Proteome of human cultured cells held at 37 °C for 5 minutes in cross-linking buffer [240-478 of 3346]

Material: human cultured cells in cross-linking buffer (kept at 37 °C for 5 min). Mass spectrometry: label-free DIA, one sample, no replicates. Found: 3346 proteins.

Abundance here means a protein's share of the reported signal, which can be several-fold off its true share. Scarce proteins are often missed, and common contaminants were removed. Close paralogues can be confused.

IMPDH2: 0.084%; SLC25A5: 0.084%; RPL23A: 0.083%; RARS1: 0.083%; ALDH18A1: 0.083%; GPI: 0.083%; COPA: 0.083%; RBM14: 0.083%; ACAT1: 0.083%; QARS1: 0.082%; HNRNPL: 0.082%; RPL14: 0.081%; SRRM2: 0.08%; SPTBN1: 0.08%; SF3B3: 0.079%; RAB7A: 0.079%; CAND1: 0.079%; ACO2: 0.079%.
RPS17: 0.079%; RPS5: 0.078%; MAP4: 0.078%; AHCY: 0.078%; DDX17: 0.078%; PRDX5: 0.078%; TUBB8B/TUBB8: 0.077%; EFTUD2: 0.077%; DSP: 0.077%; ILF2: 0.076%; SPTAN1: 0.076%; ACAA2: 0.076%; GART: 0.076%; DCUN1D1: 0.076%; HUWE1: 0.076%; FKBP4: 0.076%; HSP90AB2P: 0.076%; SNRNP200: 0.075%.
HYOU1: 0.075%; ECI1: 0.074%; EIF4A2/EIF4A1: 0.073%; SETSIP/SET: 0.073%; PCBP2: 0.072%; HNRNPH3: 0.072%; TPR: 0.071%; PCK2: 0.071%; HNRNPAB/HNRNPDL: 0.07%; EIF2S3B/EIF2S3: 0.07%; SLC25A13/SLC25A12: 0.07%; RPL21: 0.07%; RPL22: 0.07%; HSP90B2P/HSP90B1: 0.07%; RPL29: 0.069%; RPL5: 0.069%; RBBP4/RBBP7: 0.068%; SRSF1: 0.068%.
CCT6A: 0.067%; RPL19: 0.067%; HADHB: 0.066%; YWHAZ: 0.066%; ETFA: 0.066%; PSAP: 0.066%; RPS14: 0.066%; ITGB1: 0.066%; HSD17B4: 0.066%; AARS1: 0.065%; RCN1: 0.065%; ATP5PD: 0.065%; TALDO1: 0.065%; DDX39A/DDX39B: 0.064%; RAB11B/RAB11A: 0.064%; UQCRC1: 0.063%; YARS1: 0.063%; PSME1: 0.063%.
PRDX6: 0.063%; RPL17: 0.063%; OXCT1: 0.063%; RPL36: 0.063%; ANXA1: 0.062%; PCNA: 0.062%; MACROH2A1: 0.062%; HNRNPA3: 0.061%; PYCR1/PYCR2: 0.061%; RPLP0: 0.061%; DARS1: 0.06%; TAGLN2: 0.06%; SNRPD3: 0.06%; TRMT10C: 0.06%; COLGALT1: 0.06%; DDB1: 0.059%; CSPG4: 0.059%; CAP1: 0.059%.
SLC7A5: 0.059%; SF3B2: 0.059%; VAT1: 0.058%; ENO3: 0.058%; PABPC3/PABPC1/PABPC1L/…: 0.057%; HNRNPF: 0.057%; ATP5F1C: 0.057%; GALNT2: 0.057%; EIF4A3/EIF4A2/EIF4A1: 0.057%; CALU: 0.057%; KTN1: 0.057%; EEF1B2: 0.057%; TMPO: 0.057%; IDH3A: 0.057%; EIF3C/EIF3CL: 0.056%; FBL: 0.056%; ACTR3: 0.056%; NUP93: 0.056%.
UGGT1: 0.056%; SNRPN/SNRPB: 0.056%; PSMA7/PSMA8: 0.055%; KARS1: 0.055%; FSCN1: 0.055%; MT-CO2: 0.054%; IMMT: 0.054%; PABPC4/PABPC1: 0.053%; SEC24C: 0.053%; PLIN3: 0.052%; RPL10/RPL10L: 0.052%; IPO5: 0.052%; CFL1: 0.052%; COPB2: 0.051%; PFKP: 0.051%; SF3B1: 0.051%; SCRIB: 0.05%; FH: 0.05%.
PRPF8: 0.05%; PLOD3: 0.05%; STIP1: 0.05%; ACADM: 0.05%; EIF4A1: 0.049%; PSMA6: 0.049%; RPS21: 0.049%; RPL36A/RPL36AL: 0.049%; PDHB: 0.049%; MCM2: 0.049%; NOP58: 0.049%; CYC1: 0.049%; ALDH7A1: 0.049%; NAT10: 0.049%; NAP1L1: 0.049%; PSMD11: 0.049%; NUP98: 0.048%; AK2: 0.048%.
RAB8A/RAB8B/RAB1A/…: 0.048%; SNRNP70: 0.048%; EIF4G1: 0.048%; NOP2: 0.048%; CEBPZ: 0.048%; MARS1: 0.047%; AP2A1: 0.046%; EIF4G2: 0.046%; RPL18A: 0.046%; COMT: 0.046%; YWHAE: 0.046%; RBMXL1/RBMX: 0.046%; SRSF9: 0.046%; TRIP13: 0.046%; GARS1: 0.046%; MYO1C: 0.046%; VCL: 0.045%; HSPH1: 0.045%.
AKR1B1: 0.045%; NAMPT: 0.045%; PTGES3: 0.045%; RSL1D1: 0.045%; ATP2A2: 0.045%; SMC1A: 0.045%; PRPS1/PRPS2/PRPS1L1: 0.045%; STOML2: 0.044%; ANXA5: 0.044%; COPG1: 0.044%; MCM7: 0.044%; UQCRC2: 0.044%; MOV10: 0.044%; PLOD1: 0.044%; EIF2S2: 0.044%; MYBBP1A: 0.044%; RANBP2: 0.043%; COX4I1: 0.043%.
AKR1A1: 0.043%; NUMA1: 0.043%; PSMD1: 0.043%; DDX27: 0.043%; MKI67: 0.043%; HNRNPUL1: 0.043%; EIF2S1: 0.043%; ACSL3: 0.043%; TRIM28: 0.043%; TOMM70: 0.043%; RRBP1: 0.043%; RAB35: 0.043%; RAC1/RAC3: 0.042%; CCT6B: 0.042%; SMC4: 0.042%; ZNF622: 0.042%; MRPS23: 0.042%; SSR4: 0.041%.
NPEPPS: 0.041%; VDAC3: 0.041%; IGF2BP3: 0.04%; GRPEL1: 0.04%; NOLC1: 0.04%; RPL35: 0.04%; DDX46: 0.04%; G6PD: 0.04%; SARNP: 0.04%; MVP: 0.04%; RBMX: 0.04%; NUP155: 0.039%; PGM1: 0.039%; FUBP3: 0.039%; CD44: 0.039%; LIMA1: 0.039%; RPL9: 0.039%; TNPO1: 0.039%.
PFAS: 0.039%; ANP32A: 0.039%; CPSF2: 0.039%; PPP1CB: 0.039%; ETHE1: 0.038%; USP5/USP13: 0.038%; FLOT1: 0.038%; PPP2R1A: 0.038%; HADH: 0.038%; SEC22B: 0.038%; ELAVL1: 0.038%; SMC3: 0.038%; RPS26P11/RPS26: 0.038%; MACROH2A2/MACROH2A1: 0.038%; ANXA2: 0.038%; EXOC4: 0.038%; DLAT: 0.038%; SNRPE: 0.038%.
PDCD4: 0.037%; RAB6A/RAB39A/RAB6B: 0.037%; CYCS: 0.037%; PFKM/PFKL/PFKP: 0.037%; COPB1: 0.037%.